# Uncharacterized protein (LOC543413) in Triticum aestivum

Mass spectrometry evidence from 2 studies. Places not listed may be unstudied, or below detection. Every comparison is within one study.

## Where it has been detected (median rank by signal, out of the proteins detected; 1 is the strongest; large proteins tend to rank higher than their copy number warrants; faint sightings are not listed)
  sourdough bread (microbial community with Triticum aestivum)	no. 31 of 1800 (1 study)
  yeast bread (Triticum aestivum with Saccharomyces cerevisiae)	no. 30 of 1400 (1 study)

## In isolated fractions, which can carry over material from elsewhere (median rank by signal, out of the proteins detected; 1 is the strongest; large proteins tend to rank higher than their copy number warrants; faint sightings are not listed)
  grain flour, albumin/globulin extract	no. 43 of 430 (1 study)